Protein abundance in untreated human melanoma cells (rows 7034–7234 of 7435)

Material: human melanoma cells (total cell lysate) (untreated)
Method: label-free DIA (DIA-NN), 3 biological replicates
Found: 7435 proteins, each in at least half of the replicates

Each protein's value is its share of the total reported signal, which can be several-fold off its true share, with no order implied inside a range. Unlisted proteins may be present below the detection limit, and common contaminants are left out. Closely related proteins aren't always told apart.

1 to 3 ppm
AHDC1 Transcription factor Gibbin
ALG12 Dol-P-Man:Man(7)GlcNAc(2)-PP-Dol alpha-1,6-mannosyltransferase
AMIGO2 Amphoterin-induced protein 2
ANGEL1 Protein angel homolog 1
ARHGAP10 Rho GTPase-activating protein 10
ARHGEF16 Rho guanine nucleotide exchange factor 16
ARID5B AT-rich interactive domain-containing protein 5B
ARV1 Protein ARV1
ATF1 Cyclic AMP-dependent transcription factor ATF-1
AURKA Aurora kinase A
BCAM Basal cell adhesion molecule
BEND3 BEN domain-containing protein 3
BET1L BET1-like protein
BHLHE41 Class E basic helix-loop-helix protein 41
C2CD3 C2 domain-containing protein 3
C2orf42 Uncharacterized protein C2orf42
CA14 Carbonic anhydrase 14
CCDC174 Coiled-coil domain-containing protein 174
CCDC28A Coiled-coil domain-containing protein 28A
CCL26 C-C motif chemokine 26
CCN1 CCN family member 1
CCNY Cyclin-Y
CD22 B-cell receptor CD22
CD40 Tumor necrosis factor receptor superfamily member 5
CDC20 Cell division cycle protein 20 homolog
CDC37L1 Hsp90 co-chaperone Cdc37-like 1
CDK17 Cyclin-dependent kinase 17
CEP350 Centrosome-associated protein 350
CIB1 Calcium and integrin-binding protein 1
CISD3 CDGSH iron-sulfur domain-containing protein 3, mitochondrial
CLEC2B C-type lectin domain family 2 member B
COQ7 NADPH-dependent 3-demethoxyubiquinone 3-hydroxylase, mitochondrial
COQ9 Ubiquinone biosynthesis protein COQ9, mitochondrial
CSNK1G3 Casein kinase I isoform gamma-3
CTSO Cathepsin O
CYP2J2 Cytochrome P450 2J2
DCAF15 DDB1- and CUL4-associated factor 15
DDX60L Probable ATP-dependent RNA helicase DDX60-like
DEF6 Differentially expressed in FDCP 6 homolog
DGAT1 Diacylglycerol O-acyltransferase 1
DNAJC24 DnaJ homolog subfamily C member 24
DNMT3A DNA (cytosine-5)-methyltransferase 3A
DSCAML1 Cell adhesion molecule DSCAML1
DTWD1 tRNA-uridine aminocarboxypropyltransferase 1
DYNC2H1 Cytoplasmic dynein 2 heavy chain 1
DYNC2LI1 Cytoplasmic dynein 2 light intermediate chain 1
ELOVL7 Very long chain fatty acid elongase 7
ENPP4 Bis(5'-adenosyl)-triphosphatase ENPP4
EPB41L5 Band 4.1-like protein 5
EPHA5 Ephrin type-A receptor 5
EXO1 Exonuclease 1
FAM120C Constitutive coactivator of PPAR-gamma-like protein 2
FBXW7 F-box/WD repeat-containing protein 7
FRS2 Fibroblast growth factor receptor substrate 2
FUNDC1 FUN14 domain-containing protein 1
FYB1 FYN-binding protein 1
GAS2L3 GAS2-like protein 3
GLIPR2 Golgi-associated plant pathogenesis-related protein 1
GPCPD1 Glycerophosphocholine phosphodiesterase GPCPD1
GZF1 GDNF-inducible zinc finger protein 1
HMGA2 High mobility group protein HMGI-C
HPS1 BLOC-3 complex member HPS1
IQCB1 IQ calmodulin-binding motif-containing protein 1
ITGB1BP1 Integrin beta-1-binding protein 1
JUN Transcription factor Jun
KANSL2 KAT8 regulatory NSL complex subunit 2
KDM6A Lysine-specific demethylase 6A
KIFC3 Kinesin-like protein KIFC3
KLHDC2 Kelch domain-containing protein 2
KLHL20 Kelch-like protein 20
KLHL24 Kelch-like protein 24
KLHL26 Kelch-like protein 26
LAD1 Ladinin-1
LENG1 Leukocyte receptor cluster member 1
LPCAT4 Lysophospholipid acyltransferase LPCAT4
LYZ Lysozyme C
MAGEA12 Melanoma-associated antigen 12
MAP3K1 Mitogen-activated protein kinase kinase kinase 1
MARCHF7 E3 ubiquitin-protein ligase MARCHF7
MARVELD1 MARVEL domain-containing protein 1
MASTL Serine/threonine-protein kinase greatwall
MAZ Myc-associated zinc finger protein
MDM2 E3 ubiquitin-protein ligase Mdm2
MFN1 Mitofusin-1
MFSD11 UNC93-like protein MFSD11
MGA MAX gene-associated protein
MIA2 Melanoma inhibitory activity protein 2
MICU2 Calcium uptake protein 2, mitochondrial
MMP16 Matrix metalloproteinase-16
MRPS11 Small ribosomal subunit protein uS11m
MTF1 Metal regulatory transcription factor 1
MTFMT Methionyl-tRNA formyltransferase, mitochondrial
MTFR1L Mitochondrial fission regulator 1-like
MTNAP1 Mitochondrial nucleoid-associated protein 1
NBEAL1 Neurobeachin-like protein 1
NCOA4 Nuclear receptor coactivator 4
NECTIN3 Nectin-3
NEMP1 Nuclear envelope integral membrane protein 1
NFATC2 Nuclear factor of activated T-cells, cytoplasmic 2
NKTR NK-tumor recognition protein
NPRL2 GATOR1 complex protein NPRL2
NRXN3 Neurexin-3
PAGR1 PAXIP1-associated glutamate-rich protein 1
PARS2 Probable proline--tRNA ligase, mitochondrial
PEX26 Peroxisome assembly protein 26
PGGHG Protein-glucosylgalactosylhydroxylysine glucosidase
PHKA2 Phosphorylase b kinase regulatory subunit alpha, liver isoform
PLA2G6 85/88 kDa calcium-independent phospholipase A2
PLCL1 Inactive phospholipase C-like protein 1
PLEKHF1 Pleckstrin homology domain-containing family F member 1
PLXNC1 Plexin-C1
POLE2 DNA polymerase epsilon subunit 2
PPFIA3/PPFIA1 Liprin-alpha-3
PRELID3B PRELI domain containing protein 3B
PSRC1 Proline/serine-rich coiled-coil protein 1
RAD51D DNA repair protein RAD51 homolog 4
RAP2A Ras-related protein Rap-2a
RASSF4 Ras association domain-containing protein 4
RCBTB1 RCC1 and BTB domain-containing protein 1
RCN3 Reticulocalbin-3
RELT Tumor necrosis factor receptor superfamily member 19L
RGS20 Regulator of G-protein signaling 20
RIC1 Guanine nucleotide exchange factor subunit RIC1
RIN3 Ras and Rab interactor 3
RMI1 RecQ-mediated genome instability protein 1
RNF170 E3 ubiquitin-protein ligase RNF170
RNF5 E3 ubiquitin-protein ligase RNF5
RPAP2 Putative RNA polymerase II subunit B1 CTD phosphatase RPAP2
RPF2 Ribosome production factor 2 homolog
RUNDC1 RUN domain-containing protein 1
RUNX3 Runt-related transcription factor 3
SECISBP2 Selenocysteine insertion sequence-binding protein 2
SEMA4C Semaphorin-4C
SGK3 Serine/threonine-protein kinase Sgk3
SGO2 Shugoshin 2
SH3BP5 SH3 domain-binding protein 5
SHROOM1 Protein Shroom1
SLC20A2 Sodium-dependent phosphate transporter 2
SLC29A2 Equilibrative nucleoside transporter 2
SLC6A15 Sodium-dependent neutral amino acid transporter B(0)AT2
SMIM12 Small integral membrane protein 12
SMO Protein smoothened
SNIP1 Smad nuclear-interacting protein 1
SNX19 Sorting nexin-19
SPDL1 Protein Spindly
SREBF1 Sterol regulatory element-binding protein 1
SSBP2 Single-stranded DNA-binding protein 2
SUCO SUN domain-containing ossification factor
SYNJ2 Synaptojanin-2
SYTL5 Synaptotagmin-like protein 5
TAPBPL Tapasin-related protein
TBC1D31 TBC1 domain family member 31
TECPR2 Tectonin beta-propeller repeat-containing protein 2
TESK2 Dual specificity testis-specific protein kinase 2
TIAM1 Rho guanine nucleotide exchange factor TIAM1
TIAM2 Rho guanine nucleotide exchange factor TIAM2
TIMMDC1 Complex I assembly factor TIMMDC1, mitochondrial
TMCO3 Transmembrane and coiled-coil domain-containing protein 3
TMEM106A Transmembrane protein 106A
TMEM164 Transmembrane protein 164
TMEM175 Endosomal/lysosomal proton channel TMEM175
TMEM209 Transmembrane protein 209
TNFAIP1 BTB/POZ domain-containing adapter for CUL3-mediated RhoA degradation protein 2
TNRC18 Trinucleotide repeat-containing gene 18 protein
TP53INP2 Tumor protein p53-inducible nuclear protein 2
TRERF1 Transcriptional-regulating factor 1
TRMT11 tRNA (guanine(10)-N(2))-methyltransferase TRMT11
TRNAU1AP tRNA selenocysteine 1-associated protein 1
TSPAN7 Tetraspanin-7
TTF1 Transcription termination factor 1
TUFT1 Tuftelin
TUT7 Terminal uridylyltransferase 7
TYRO3 Tyrosine-protein kinase receptor TYRO3
UBA52 Ubiquitin-ribosomal protein eL40 fusion protein
UBN2 Ubinuclein-2
UBXN8 UBX domain-containing protein 8
UNC13B Protein unc-13 homolog B
UNC93B1 Protein unc-93 homolog B1
UQCR10 Cytochrome b-c1 complex subunit 9
VAMP4 Vesicle-associated membrane protein 4
WDR19 WD repeat-containing protein 19
WDR47 WD repeat-containing protein 47
WDSUB1 WD repeat, SAM and U-box domain-containing protein 1
YEATS2 YEATS domain-containing protein 2
YOD1 Ubiquitin thioesterase OTU1
ZBTB14 Zinc finger and BTB domain-containing protein 14
ZBTB43 Zinc finger and BTB domain-containing protein 43
ZC3H8 Zinc finger CCCH domain-containing protein 8
ZCCHC9 Zinc finger CCHC domain-containing protein 9
ZNF3 Zinc finger protein 3
ZNF462 Zinc finger protein 462
ZNF526 Zinc finger protein 526
ZNF592 Zinc finger protein 592
ZNF608 Zinc finger protein 608
ZNF740 Zinc finger protein 740
ZNF827 Zinc finger protein 827

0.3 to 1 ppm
CCP110 Centriolar coiled-coil protein of 110 kDa
EGFL7 Epidermal growth factor-like protein 7
MTIF3 Translation initiation factor IF-3, mitochondrial
SIRT3 NAD-dependent protein deacetylase sirtuin-3, mitochondrial
TBC1D2B TBC1 domain family member 2B